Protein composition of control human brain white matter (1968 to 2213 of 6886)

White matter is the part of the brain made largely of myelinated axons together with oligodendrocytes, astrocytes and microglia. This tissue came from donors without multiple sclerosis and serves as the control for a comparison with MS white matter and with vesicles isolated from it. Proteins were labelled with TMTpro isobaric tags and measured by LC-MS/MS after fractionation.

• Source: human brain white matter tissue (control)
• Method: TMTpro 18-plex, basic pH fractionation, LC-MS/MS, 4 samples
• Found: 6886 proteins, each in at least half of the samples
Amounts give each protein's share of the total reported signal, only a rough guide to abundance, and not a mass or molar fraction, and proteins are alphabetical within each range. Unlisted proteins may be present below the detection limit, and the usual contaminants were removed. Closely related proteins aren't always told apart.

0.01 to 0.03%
• AARSD1
• ABHD16A
• ACAD9
• ACBD3
• AFG1L
• AIMP1
• AJM1
• ALDH1B1
• AMER2
• API5
• ARF4
• ARL3
• ASAP1
• ASPH
• ATXN2L
• BPNT2
• CACNA2D3
• CALD1
• CAMSAP2
• CD38
• CD99L2
• CHD4
• CHDH
• CHID1
• CISD2
• CMBL
• CMPK1
• COL14A1
• COL1A2
• CPNE1
• CPNE2
• CPSF7
• CRK
• CTPS2
• CYFIP1
• DAB2IP
• DDT
• DDX42
• DERA
• DNPH1
• EFEMP1
• EFR3B
• EPHX2
• ETHE1
• EVL
• FAM171A1
• FAM98A
• FXR2
• GAMT
• GATM
• GBA2
• GFRA2
• GOLGA3
• GOPC
• GPC1
• H2AZ2
• HBS1L
• HECTD3
• HSD11B1
• HSDL1
• IAH1
• ICA1
• IMPDH2
• IPO9
• ITFG1
• ITIH5
• ITPKA
• ITPR2
• LACTB2
• LPP
• MACROD1
• MAP1LC3B
• MAP2K2
• MARCKSL1
• MARK1
• MARK3
• MEGF8
• MFF
• MFGE8
• MPDZ
• MTDH
• NAP1L1
• NAPRT
• NCKIPSD
• NCS1
• NDUFA2
• NECAP1
• NID2
• NOP56
• NQO2
• NRXN2
• NUDT4
• OCIAD1
• OLFM1
• P2RX7
• PARP4
• PDCD5
• PGAM5
• PHKB
• PIK3R1
• PIR
• PMPCB
• POLR2B
• PPM1H
• PPP1R14A
• PPP1R2
• PPP2R5B
• PPP6C
• PRPSAP1
• PRRT3
• PSPC1
• PTK2
• RASAL2
• RFTN2
• RGN
• ROGDI
• RPL14
• RPL21
• RPL8
• RPS25
• RUFY2
• SCARB2
• SCRN3
• SEMA4D
• SGTB
• SLC25A25
• SNRPB
• SNX5
• SPART
• SQSTM1
• STK38L
• STUB1
• SYNGR1
• TAX1BP1
• TMX3
• TRIM25
• TRIM9
• UBA3
• VPS35L
• VPS39
• VPS41
• VPS45
• VWA5A
• VWA8
• WASHC4
• ZYG11B
• ZZEF1

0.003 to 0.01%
• ABCF2
• ACSL4
• ADSS2
• ARIH1
• ARL6IP1
• ARMC1
• ATOX1
• ATXN10
• BCL2L13
• BLTP3B
• CABP1
• CCDC136
• CDC42EP1
• COQ5
• COX7A2
• CPNE7
• CRPPA
• CSNK1D
• CXADR
• CYTH1
• DCTN3
• DIRAS2
• DIS3L2
• EEF1D
• ELP1
• EML2
• EPHB6
• FAAH
• FRRS1L
• FXR1
• GAK
• GEMIN5
• GFUS
• GGH
• GIPC1
• GMPPB
• GSDME
• GUK1
• GYS1
• HBG1
• IDI1
• IGSF21
• ISOC1
• ITGB8
• KCNMA1
• KIF3A
• LPCAT4
• MAP7D1
• MCTS1
• MYO9B
• NCK2
• NDUFA11
• NDUFA4
• NDUFA5
• NDUFB1
• NDUFS8
• NLGN2
• NOVA1
• NTPCR
• NUDCD2
• NUMBL
• PDK2
• PIK3C3
• PITPNM1
• PNPLA6
• PPM1B
• PPP2R5C
• PRMT1
• PTPRA
• QKI
• RABGEF1
• RALY
• RAP1B
• RBBP4
• RDH11
• RPL18
• RPS17
• RRAGA
• RSU1
• SART3
• SBF2
• SDCBP
• SERPINB1
• SLC9A6
• SMC1A
• SNX17
• SRGAP2
• SRP14
• STK24
• STK32C
• STXBP2
• SYT11
• TAGLN2
• TKFC
• TOM1
• TOMM22
• TPM3
• TRAPPC1
• TUBGCP2